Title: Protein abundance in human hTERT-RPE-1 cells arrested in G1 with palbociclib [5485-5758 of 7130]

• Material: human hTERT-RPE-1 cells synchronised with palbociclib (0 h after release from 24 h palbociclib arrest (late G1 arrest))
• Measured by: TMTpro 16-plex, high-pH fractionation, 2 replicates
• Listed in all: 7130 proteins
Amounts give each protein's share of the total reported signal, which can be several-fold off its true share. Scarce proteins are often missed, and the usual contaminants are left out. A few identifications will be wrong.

Symbol,Accession,Protein,Amount (ppm)
MPV17L2,Q567V2,Mpv17-like protein 2,22
VPS72,Q15906,Vacuolar protein sorting-associated protein 72 homolog,22
HDAC3,O15379,Histone deacetylase 3,22
STOM,P27105,Stomatin,22
MRPL10,Q7Z7H8,Large ribosomal subunit protein uL10m,22
DUS3L,Q96G46,tRNA-dihydrouridine(47) synthase [NAD(P)(+)]-like,22
CINP,Q9BW66,Cyclin-dependent kinase 2-interacting protein,22
MROH1,Q8NDA8,Maestro heat-like repeat-containing protein family member 1,22
KNL1,Q8NG31,Outer kinetochore KNL1 complex subunit KNL1,22
ZNF444,Q8N0Y2,Zinc finger protein 444,22
DNAJC6,O75061,Auxilin,22
IFT57,Q9NWB7,Intraflagellar transport protein 57 homolog,22
GNB1L,Q9BYB4,Guanine nucleotide-binding protein subunit beta-like protein 1,22
TSPO,P30536,Translocator protein,22
TPM2,P07951,Tropomyosin beta chain,22
CCDC127,Q96BQ5,Coiled-coil domain-containing protein 127,22
IMPACT,Q9P2X3,Protein IMPACT,22
SDHC,Q99643,"Succinate dehydrogenase cytochrome b560 subunit, mitochondrial",22
PSMB10,P40306,Proteasome subunit beta type-10,22
CRYL1,Q9Y2S2,Lambda-crystallin homolog,22
LZTR1,Q8N653,Leucine-zipper-like transcriptional regulator 1,22
UBE2G2,P60604,Ubiquitin-conjugating enzyme E2 G2,22
P4HTM,Q9NXG6,Transmembrane prolyl 4-hydroxylase,22
RSRC1,Q96IZ7,Serine/Arginine-related protein 53,22
AGGF1,Q8N302,Angiogenic factor with G patch and FHA domains 1,22
SEPTIN6,Q14141,Septin-6,22
RPGRIP1L,Q68CZ1,Protein fantom,22
NAP1L5,Q96NT1,Nucleosome assembly protein 1-like 5,22
BAK1,Q16611,Bcl-2 homologous antagonist/killer,22
ADGRG6,Q86SQ4,Adhesion G-protein coupled receptor G6,22
NDUFS7,O75251,"NADH dehydrogenase [ubiquinone] iron-sulfur protein 7, mitochondrial",21
TVP23C,Q96ET8,Golgi apparatus membrane protein TVP23 homolog C,21
DVL1P1,P54792,Putative segment polarity protein dishevelled homolog DVL1P1,21
C18orf32,Q8TCD1,UPF0729 protein C18orf32,21
SOX9,P48436,Transcription factor SOX-9,21
RUSC2,Q8N2Y8,AP-4 complex accessory subunit RUSC2,21
IFIT2,P09913,Interferon-induced protein with tetratricopeptide repeats 2,21
C1orf174,Q8IYL3,UPF0688 protein C1orf174,21
CHKA,P35790,Choline kinase alpha,21
DDA1,Q9BW61,DET1- and DDB1-associated protein 1,21
POTEF,A5A3E0,POTE ankyrin domain family member F,21
C6orf47,O95873,Uncharacterized protein C6orf47,21
AP1S2,P56377,AP-1 complex subunit sigma-2,21
ZNF574,Q6ZN55,Zinc finger protein 574,21
SELENON,Q9NZV5,Selenoprotein N,21
ZNF384,Q8TF68,Zinc finger protein 384,21
PARP2,Q9UGN5,Poly [ADP-ribose] polymerase 2,21
PYGO2,Q9BRQ0,Pygopus homolog 2,21
WASF1,Q92558,Actin-binding protein WASF1,21
GUSB,P08236,Beta-glucuronidase,21
CCDC80,Q76M96,Coiled-coil domain-containing protein 80,21
GTF2H5,Q6ZYL4,General transcription factor IIH subunit 5,21
FAM98C,Q17RN3,Protein FAM98C,21
FLCN,Q8NFG4,Folliculin,21
MYO9A,B2RTY4,Unconventional myosin-IXa,21
CXXC1,Q9P0U4,CXXC-type zinc finger protein 1,21
NOTCH1,P46531,Neurogenic locus notch homolog protein 1,21
NCKAP5L,Q9HCH0,Nck-associated protein 5-like,21
ARSB,P15848,Arylsulfatase B,21
MAD2L1BP,Q15013,MAD2L1-binding protein,21
TIMELESS,Q9UNS1,Protein timeless homolog,21
CKS1B,P61024,Cyclin-dependent kinases regulatory subunit 1,21
IFT140,Q96RY7,Intraflagellar transport protein 140 homolog,21
DHRS7B,Q6IAN0,Dehydrogenase/reductase SDR family member 7B,21
CCDC61,Q9Y6R9,Centrosomal protein CCDC61,21
RER1,O15258,Protein RER1,21
MRPL32,Q9BYC8,Large ribosomal subunit protein bL32m,21
AGO3,Q9H9G7,Protein argonaute-3,21
CCNY,Q8ND76,Cyclin-Y,21
FBXL15,Q9H469,F-box/LRR-repeat protein 15,21
TUBB8,Q3ZCM7,Tubulin beta-8 chain,21
NECTIN3,Q9NQS3,Nectin-3,21
DPP7,Q9UHL4,Dipeptidyl peptidase 2,21
RTN4IP1,Q8WWV3,"NAD(P)H oxidoreductase RTN4IP1, mitochondrial",21
CCNB2,O95067,G2/mitotic-specific cyclin-B2,21
TRIM46,Q7Z4K8,Tripartite motif-containing protein 46,21
EHHADH,Q08426,Peroxisomal bifunctional enzyme,21
MBIP,Q9NS73,MAP3K12-binding inhibitory protein 1,21
COX19,Q49B96,Cytochrome c oxidase assembly protein COX19,21
ABL2,P42684,Tyrosine-protein kinase ABL2,21
PTPN21,Q16825,Tyrosine-protein phosphatase non-receptor type 21,21
ACYP2,P14621,Acylphosphatase-2,21
ENSEMBL:ENSBTAP00000016046,ENSEMBL:ENSBTAP00000016046,(Bos taurus) similar to fibulin-1 C isoform 1,21
FAM3A,P98173,Protein FAM3A,21
TLK2,Q86UE8,Serine/threonine-protein kinase tousled-like 2,21
ATP11B,Q9Y2G3,Phospholipid-transporting ATPase IF,21
TAF10,Q12962,Transcription initiation factor TFIID subunit 10,21
REEP4,Q9H6H4,Receptor expression-enhancing protein 4,21
ZZZ3,Q8IYH5,ZZ-type zinc finger-containing protein 3,21
ZNF143,P52747,Zinc finger protein 143,21
PSMG3,Q9BT73,Proteasome assembly chaperone 3,21
YIF1A,O95070,Protein YIF1A,21
ASB1,Q9Y576,Ankyrin repeat and SOCS box protein 1,21
ITGA4,P13612,Integrin alpha-4,21
PET100,P0DJ07,"Protein PET100 homolog, mitochondrial",21
GPR89B,P0CG08,Golgi pH regulator B,21
CLDND1,Q9NY35,Claudin domain-containing protein 1,21
AP1S3,Q96PC3,AP-1 complex subunit sigma-3,21
PKMYT1,Q99640,Membrane-associated tyrosine- and threonine-specific cdc2-inhibitory kinase,21
FAM32A,Q9Y421,Protein FAM32A,21
TSC22D3,Q99576,TSC22 domain family protein 3,21
FAM111B,Q6SJ93,Serine protease FAM111B,21
ZFAND6,Q6FIF0,AN1-type zinc finger protein 6,21
MTRF1L,Q9UGC7,"Peptide chain release factor 1-like, mitochondrial",21
PRKAR2B,P31323,cAMP-dependent protein kinase type II-beta regulatory subunit,21
XXYLT1,Q8NBI6,Xyloside xylosyltransferase 1,21
LYSMD2,Q8IV50,LysM and putative peptidoglycan-binding domain-containing protein 2,21
EXTL3,O43909,Exostosin-like 3,20
SIX1,Q15475,Homeobox protein SIX1,20
GGNBP2,Q9H3C7,Gametogenetin-binding protein 2,20
RAB43,Q86YS6,Ras-related protein Rab-43,20
STARD4,Q96DR4,StAR-related lipid transfer protein 4,20
ARSA,P15289,Arylsulfatase A,20
ATG4A,Q8WYN0,Cysteine protease ATG4A,20
PAPOLG,Q9BWT3,Poly(A) polymerase gamma,20
BET1L,Q9NYM9,BET1-like protein,20
PPIC,P45877,Peptidyl-prolyl cis-trans isomerase C,20
TPCN1,Q9ULQ1,Two pore channel protein 1,20
ARV1,Q9H2C2,Protein ARV1,20
CYB5R4,Q7L1T6,Cytochrome b5 reductase 4,20
ZFYVE27,Q5T4F4,Protrudin,20
SENP1,Q9P0U3,Sentrin-specific protease 1,20
MICA,Q29983,MHC class I polypeptide-related sequence A,20
YBEY,P58557,Endoribonuclease YbeY,20
NUS1,Q96E22,Dehydrodolichyl diphosphate synthase complex subunit NUS1,20
COQ5,Q5HYK3,"2-methoxy-6-polyprenyl-1,4-benzoquinol methylase, mitochondrial",20
PIP4K2B,P78356,Phosphatidylinositol 5-phosphate 4-kinase type-2 beta,20
METTL17,Q9H7H0,"Ribosome assembly protein METTL17, mitochondrial",20
RPS6KC1,Q96S38,Ribosomal protein S6 kinase delta-1,20
GRAMD2B,Q96HH9,GRAM domain-containing protein 2B,20
TFE3,P19532,Transcription factor E3,20
C1orf50,Q9BV19,Uncharacterized protein C1orf50,20
RAD17,O75943,Cell cycle checkpoint protein RAD17,20
ARRDC1,Q8N5I2,Arrestin domain-containing protein 1,20
ZNF592,Q92610,Zinc finger protein 592,20
FGD6,Q6ZV73,"FYVE, RhoGEF and PH domain-containing protein 6",20
BLTP3A,Q6BDS2,Bridge-like lipid transfer protein family member 3A,20
BRD9,Q9H8M2,Bromodomain-containing protein 9,20
AGPAT4,Q9NRZ5,1-acyl-sn-glycerol-3-phosphate acyltransferase delta,20
AGPAT2,O15120,1-acyl-sn-glycerol-3-phosphate acyltransferase beta,20
GEMIN8,Q9NWZ8,Gem-associated protein 8,20
BCAS3,Q9H6U6,BCAS3 microtubule associated cell migration factor,20
DIP2C,Q9Y2E4,Disco-interacting protein 2 homolog C,20
RANBP10,Q6VN20,Ran-binding protein 10,20
HEMK2,Q9Y5N5,Methyltransferase HEMK2,20
THNSL1,Q8IYQ7,Threonine synthase-like 1,20
SLC25A17,O43808,Peroxisomal membrane protein PMP34,20
LYRM2,Q9NU23,LYR motif-containing protein 2,20
RNF126,Q9BV68,E3 ubiquitin-protein ligase RNF126,20
PIGQ,Q9BRB3,Phosphatidylinositol N-acetylglucosaminyltransferase subunit Q,20
PCBP4,P57723,Poly(rC)-binding protein 4,20
SAMD1,Q6SPF0,Sterile alpha motif domain-containing protein 1,20
AURKB,Q96GD4,Aurora kinase B,20
ZNF277,Q9NRM2,Zinc finger protein 277,20
ZNF280C,Q8ND82,Zinc finger protein 280C,20
ARHGAP32,A7KAX9,Rho GTPase-activating protein 32,20
AGPAT1,Q99943,1-acyl-sn-glycerol-3-phosphate acyltransferase alpha,20
DGLUCY,Q7Z3D6,"D-glutamate cyclase, mitochondrial",20
PANK3,Q9H999,Pantothenate kinase 3,20
EOGT,Q5NDL2,EGF domain-specific O-linked N-acetylglucosamine transferase,20
CD70,P32970,CD70 antigen,20
VPS37C,A5D8V6,Vacuolar protein sorting-associated protein 37C,20
RBPMS,Q93062,RNA-binding protein with multiple splicing,20
CCDC102A,Q96A19,Coiled-coil domain-containing protein 102A,20
GINS1,Q14691,DNA replication complex GINS protein PSF1,20
CST3,P01034,Cystatin-C,20
NSUN4,Q96CB9,5-cytosine rRNA methyltransferase NSUN4,20
RBM4,Q9BWF3,RNA-binding protein 4,20
TNFRSF12A,Q9NP84,Tumor necrosis factor receptor superfamily member 12A,20
PCMTD1,Q96MG8,Protein-L-isoaspartate O-methyltransferase domain-containing protein 1,20
LRP6,O75581,Low-density lipoprotein receptor-related protein 6,20
PPFIA2,O75334,Liprin-alpha-2,20
BRPF3,Q9ULD4,Bromodomain and PHD finger-containing protein 3,20
TRMU,O75648,Mitochondrial tRNA-specific 2-thiouridylase 1,20
DERL1,Q9BUN8,Derlin-1,20
SYTL4,Q96C24,Synaptotagmin-like protein 4,20
TCF20,Q9UGU0,Transcription factor 20,20
RAB19,A4D1S5,Ras-related protein Rab-19,20
ISOC2,Q96AB3,Isochorismatase domain-containing protein 2,20
SLC25A40,Q8TBP6,Mitochondrial glutathione transporter SLC25A40,20
NCK2,O43639,Cytoplasmic protein NCK2,20
RNF10,Q8N5U6,E3 ubiquitin-protein ligase RNF10,20
FYN,P06241,Tyrosine-protein kinase Fyn,20
ZNF629,Q9UEG4,Zinc finger protein 629,20
ANTXR1,Q9H6X2,Anthrax toxin receptor 1,20
PPP2R2D,Q66LE6,Serine/threonine-protein phosphatase 2A 55 kDa regulatory subunit B delta isoform,20
GON7,Q9BXV9,EKC/KEOPS complex subunit GON7,20
TWSG1,Q9GZX9,Twisted gastrulation protein homolog 1,20
AURKA,O14965,Aurora kinase A,20
SDR39U1,Q9NRG7,Epimerase family protein SDR39U1,19
BLOC1S4,Q9NUP1,Biogenesis of lysosome-related organelles complex 1 subunit 4,19
CYBRD1,Q53TN4,Plasma membrane ascorbate-dependent reductase CYBRD1,19
GPS2,Q13227,G protein pathway suppressor 2,19
BAP1,Q92560,Ubiquitin carboxyl-terminal hydrolase BAP1,19
RUNX1,Q01196,Runt-related transcription factor 1,19
USP31,Q70CQ4,Ubiquitin carboxyl-terminal hydrolase 31,19
OPA3,Q9H6K4,Optic atrophy 3 protein,19
WIPF1,O43516,WAS/WASL-interacting protein family member 1,19
AMZ2,Q86W34,Archaemetzincin-2,19
TBC1D7,Q9P0N9,TBC1 domain family member 7,19
MMACHC,Q9Y4U1,Cyanocobalamin reductase / alkylcobalamin dealkylase,19
C5orf24,Q7Z6I8,UPF0461 protein C5orf24,19
ADAMTSL1,Q8N6G6,ADAMTS-like protein 1,19
EEF2KMT,Q96G04,Protein-lysine N-methyltransferase EEF2KMT,19
EVL,Q9UI08,Ena/VASP-like protein,19
ZNF787,Q6DD87,Zinc finger protein 787,19
ZFAND2B,Q8WV99,AN1-type zinc finger protein 2B,19
LAMA5,O15230,Laminin subunit alpha-5,19
TSPAN4,O14817,Tetraspanin-4,19
TACO1,Q9BSH4,Translational activator of cytochrome c oxidase 1,19
PAAF1,Q9BRP4,Proteasomal ATPase-associated factor 1,19
LRRC1,Q9BTT6,Leucine-rich repeat-containing protein 1,19
AIRIM,Q9NX04,AFG2-interacting ribosome maturation factor,19
AMIGO2,Q86SJ2,Amphoterin-induced protein 2,19
DIXDC1,Q155Q3,Dixin,19
DSEL,Q8IZU8,Dermatan-sulfate epimerase-like protein,19
PCBP3,P57721,Poly(rC)-binding protein 3,19
PTBP3,O95758,Polypyrimidine tract-binding protein 3,19
DMAC2,Q9NW81,Distal membrane-arm assembly complex protein 2,19
SLC43A3,Q8NBI5,Equilibrative nucleobase transporter 1,19
IQSEC1,Q6DN90,IQ motif and SEC7 domain-containing protein 1,19
PCYOX1L,Q8NBM8,Prenylcysteine oxidase 1-like,19
AP3S2,P59780,AP-3 complex subunit sigma-2,19
ZFP37,Q9Y6Q3,Zinc finger protein 37 homolog,19
DCTN5,Q9BTE1,Dynactin subunit 5,19
HAUS3,Q68CZ6,HAUS augmin-like complex subunit 3,19
PFKFB4,Q16877,"6-phosphofructo-2-kinase/fructose-2,6-bisphosphatase 4",19
C8orf82,Q6P1X6,UPF0598 protein C8orf82,19
KIF3C,O14782,Kinesin-like protein KIF3C,19
ZDHHC2,Q9UIJ5,Palmitoyltransferase ZDHHC2,19
PPP1R9A,Q9ULJ8,Neurabin-1,19
PDCD1LG2,Q9BQ51,Programmed cell death 1 ligand 2,19
HSPB7,Q9UBY9,Heat shock protein beta-7,19
NDUFA3,O95167,NADH dehydrogenase [ubiquinone] 1 alpha subcomplex subunit 3,19
SLC52A2,Q9HAB3,"Solute carrier family 52, riboflavin transporter, member 2",19
USP38,Q8NB14,Ubiquitin carboxyl-terminal hydrolase 38,19
CARD6,Q9BX69,Caspase recruitment domain-containing protein 6,19
CETN3,O15182,Centrin-3,19
C1orf52,Q8N6N3,UPF0690 protein C1orf52,19
INIP,Q9NRY2,SOSS complex subunit C,19
IFT56,A0AVF1,Intraflagellar transport protein 56,19
PRKRIP1,Q9H875,PRKR-interacting protein 1,19
RPS19BP1,Q86WX3,Active regulator of SIRT1,19
NR2C2AP,Q86WQ0,Nuclear receptor 2C2-associated protein,19
KIF5A,Q12840,Kinesin heavy chain isoform 5A,18
ANKRD13D,Q6ZTN6,Ankyrin repeat domain-containing protein 13D,18
TRIM37,O94972,E3 ubiquitin-protein ligase TRIM37,18
AOX1,Q06278,Aldehyde oxidase,18
TAF4,O00268,Transcription initiation factor TFIID subunit 4,18
ARHGAP23,Q9P227,Rho GTPase-activating protein 23,18
B3GALT6,Q96L58,"Beta-1,3-galactosyltransferase 6",18
RFK,Q969G6,Riboflavin kinase,18
ATP5MK,Q96IX5,"ATP synthase F(0) complex subunit k, mitochondrial",18
COQ9,O75208,"Ubiquinone biosynthesis protein COQ9, mitochondrial",18
WDR91,A4D1P6,WD repeat-containing protein 91,18
BMI1,P35226,Polycomb complex protein BMI-1,18
DNAJC15,Q9Y5T4,DnaJ homolog subfamily C member 15,18
B3GAT3,O94766,Galactosylgalactosylxylosylprotein 3-beta-glucuronosyltransferase 3,18
XKR8,Q9H6D3,XK-related protein 8,18
BRMS1,Q9HCU9,Breast cancer metastasis-suppressor 1,18
ZFYVE26,Q68DK2,Zinc finger FYVE domain-containing protein 26,18
ZMYND11,Q15326,Zinc finger MYND domain-containing protein 11,18
TTC9C,Q8N5M4,Tetratricopeptide repeat protein 9C,18
SLC39A7,Q92504,Zinc transporter SLC39A7,18
CIB1,Q99828,Calcium and integrin-binding protein 1,18
ADA,P00813,Adenosine deaminase,18
GCAT,O75600,"2-amino-3-ketobutyrate coenzyme A ligase, mitochondrial",18
STX1B,P61266,Syntaxin-1B,18
C1D,Q13901,Nuclear nucleic acid-binding protein C1D,18
ANKRD54,Q6NXT1,Ankyrin repeat domain-containing protein 54,18
TDRKH,Q9Y2W6,Tudor and KH domain-containing protein,18
XYLT2,Q9H1B5,Xylosyltransferase 2,18
MAZ,P56270,Myc-associated zinc finger protein,18
CIAO3,Q9H6Q4,Cytosolic iron-sulfur assembly component 3,18